## Plasmodium falciparum Uncharacterized protein (PF3D7_0604300)

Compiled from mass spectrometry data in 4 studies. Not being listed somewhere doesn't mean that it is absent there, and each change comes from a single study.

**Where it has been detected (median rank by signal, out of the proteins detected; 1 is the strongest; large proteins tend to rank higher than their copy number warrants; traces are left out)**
- asexual blood stage (Plasmodium falciparum with Homo sapiens) | rank 2000 of 5900 (1 study)
- cultured cells | rank 2400 of 3900 (2 studies, 2300 to 2500)
- gametocytes | rank 2600 of 4300 (1 study)

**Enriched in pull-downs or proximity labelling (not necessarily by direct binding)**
- PhIL1-BirA-GFP with biotin vs wild-type 3D7 with biotin, in streptavidin pull-downs from Plasmodium falciparum PfPhIL1-BirA-GFP blood-stage parasites vs streptavidin pull-downs from Plasmodium falciparum 3D7 blood-stage parasites: 2.5x (n=2)